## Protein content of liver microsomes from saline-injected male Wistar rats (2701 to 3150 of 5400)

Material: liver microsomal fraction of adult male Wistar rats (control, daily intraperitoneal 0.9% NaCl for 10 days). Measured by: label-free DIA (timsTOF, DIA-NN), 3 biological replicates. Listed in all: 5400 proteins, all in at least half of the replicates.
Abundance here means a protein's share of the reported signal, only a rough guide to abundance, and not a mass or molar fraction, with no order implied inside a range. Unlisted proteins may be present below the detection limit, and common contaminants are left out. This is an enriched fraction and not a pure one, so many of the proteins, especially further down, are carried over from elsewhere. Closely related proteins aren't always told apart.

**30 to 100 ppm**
Ig-like domain-containing protein (A0ABK0L0Q4); Ig-like domain-containing protein (A0ABK0LEW4); Ig-like domain-containing protein (A0ABK0LW85); Abcd1; Acin1; Adam10; Atp6v1f; Dlg1; Ehd1; Esrp2; Fech; Golga4; Keap1; Kgd4; Llgl2; Npepl1; Patl1; Pdlim1; Raf1; Ranbp2; Rbm10; Sema4b; Septin9.
Slc6a13; Stx16; Tln2; Ubr5; Vamp5; Ythdf2.

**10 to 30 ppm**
Ig-like domain-containing protein (A0ABK0KZ09); Ig-like domain-containing protein (A0ABK0KZY0); Ig-like domain-containing protein (A0ABK0LDU0); Ig-like domain-containing protein (A0ABK0LH71); Ig-like domain-containing protein (A0ABK0LTQ2); Aaas; AABR07043897.1; AABR07065782.1; Abcb10; Abce1; Acad8.
Actr1a; Adar; Adck5; Adsl; Aifm2; Akr1b1; Akr1c1; Akr1c15; Alcam; Alg9; Amdhd1.
Anapc1; Angptl3; Ankle2; Ap3m1; Api5; Apoc2; Aqp11; Arpc1a; Arpc1b; Arpc5; Arpc5l.
Asf1a; Aspn; Aspscr1; Azgp1; B3galt6; Bag3; Bax; Bet1l; Bpnt2; Bsdc1; Btf3.
Btf3l4; C1qc; C20h6orf136; C2cd2; C2cd2l; C6; Camlg; Cant1; Casp6; Casp7; Cav1.
Cbr1; Ccz1; Cd36; Cd5l; Cdc26; Cdh1; Ceacam1; Cfl2; Cgrrf1; Cherp; Chmp5.
Chmp6; Cideb; Ckb; Clec2d11; Clic1; Clpb; Cnp; Coasy; Col6a2; Colec12; Commd6.
Cops4; Cops8; Coro1c; Cpn2; Cpped1; Cpsf1; Csnk1a1; Cstb; Ctbs; Ctsz; Cul1.
Cwc15; Cybb; Cybc1; Cyfip1; Dag1; Dao; Dars2; Dcakd; Dcps; Ddx18; Ddx24.
Degs1; Derl3; Dnajb1; Dnajb2; Dnajc22; Dnajc25; Dnajc9; Dnm2; Dnttip2; Dpy19l1; Dram2.
Dusp3; Edc4; Edem3; Eefsec; Eif1; Eif1a; Eif2ak2; Eif2b3; Eif2b5; Eif2d; Eif3k.
Eif4a2; Eif4e; Eif4h; Eif5b; Elob; Emilin1; Endog; Eng; ENSRNOG00000068499; ENSRNOG00000069193; ENSRNOG00000071049.
Epx; Exosc7; Exosc8; F13b; F5; Fahd1; Fam107b; Fam3a; Fgfr1op2; Fndc3b; Frk.
Fstl1; Fubp1; Furin; Fxr2; G6pdx; Gabarap; Galnt1; Galnt11; Galt; Gatd3a; Gcsh.
Ghr; Glmp; Glrx; Gls2; Gnaq; Gpaa1; Gpd1l; Gprin3; Gps1; Grb14; Gsn.
Gspt1; Gys1; Hax1; Hdac2; Hdgf; Hfe; Hibch; Hint2; Hspg2; Hypk; Iars2.
Icam1; Icam2; Igf2bp2; Igfbp7; Il4r; Insr; Ipo13; Ipo4; Isoc2b; Itm2b; Itpr1.
Itpr3; Keg1; Klhl22; Ldhd; Lin7a; Lin7c; Lmbrd2; Lmnb2; Lnpk; LOC100361008; LOC134479416.
Lrba; Lrpprc; Lrrc40; Lum; Lypd8l1; Macrod1; Maged1; Man2b2; Map3k4; Marchf6; Masp1.
Mat2a; Mcat; Mdp1; Met; Metap1; Mettl26; Mfge8; Mif4gd; Mios; Mkrn1; Mmut.
Mrpl20; Mrpl33; Mrpl41; Mrpl43; Mrpl51; Mrps6; Mrto4; Mst1; Mtx1; Myct1; Myo6.
Myof; Nadsyn1; Naga; Naglu; Naprt; Nat1; Naxe; Ncbp2; Ndufaf4; Ndufaf6; Nfia.
Ngp; Nnmt; Npepps; Nudc; Nudt19; Nudt21; Nutf2; Nxf1; Ostf1; Pacsin2; Pacsin3.
Pafah2; Parl; Parp3; Pars2; Pbrm1; Pcid2; Pcnp; Pcyt1a; Pdcd11; Pdcd5; Pdcd6.
Pdf; Pdlim5; Pdxdc1; Pdzd8; Pes1; Pgap1; Pgm3; Phgdh; Phyhd1; Pigk; Pir.
Pitpnb; Plec; Plod1; Pmpca; Polr1c; Polr2c; Ppa2; Ppid; Ppie; Ppm1l; Ppp1cb.
Ppp6c; Ppp6r3; Prep; Prg4; Prkacb; Prkar1a; Pros1; Prpf38a; Prpf4; Prps1l3; Prrc2c.
Psmd9; Psmf1; Puf60; Pum3; Rab13; Rab22a; Rab8b; Rae1; Ranbp9; Rbbp4; Rbm25.
Rbm28; Rbm45; Rbm8a; Rbms1; Rdh5; Retreg2; Riox1; Rmnd5a; Rptor; Rrp12; Rsu1.
Saraf; Sbf1; Sc5d; Scrn2; Sdc4; Sdf2; Sdf4; Septin11; Septin2; Serpinb1a; Serpinb9.
Sf3a1; Sgpp1; Sgta; Shpk; Siae; Sirt3; Skic2; Skic8; Slc11a2; Slc25a16; Slc25a21.
Slc25a44; Slc29a1; Slc30a5; Slc30a6; Slc35b2; Slc35d2; Slc39a14; Slc39a4; Slc43a1; Smarcc2; Smarce1.
Smn1; Snx14; Sptbn2; Sptlc2; Srp54; Srr; Srrm2; St8sia3; Stat2; Strn; Strn3.
Stx4; Surf6; Tagln; Tbcc; Tex261; Thoc1; Thoc6; Thrsp; Timm17b; Tlcd4; Tlr3.
Tmed1; Tmem115; Tmem126a; Tmem129; Tmem167b; Tmem181; Tmem219; Tmem256; Tmem259; Tmem43; Tmem63a.
Tmem87a; Tmprss6; Tnks1bp1; Tpd52l2; Tpst2; Tra2a; Trappc3; Triap1; Trip12; Trmt1; Tsku.
Tsn; Tspan4; Ttc38; Ttyh2; Uba5; Ube2d3; Unc93b1; Usp15; Usp19; Ust4r; Utp15.
Vamp4; Vps16; Vps26c; Wars1; Washc4; Washc5; Wbp2; Wdr18; Wdr20; Yjefn3; Ythdc1.
Zfp277; Zfp771; Zfyve27.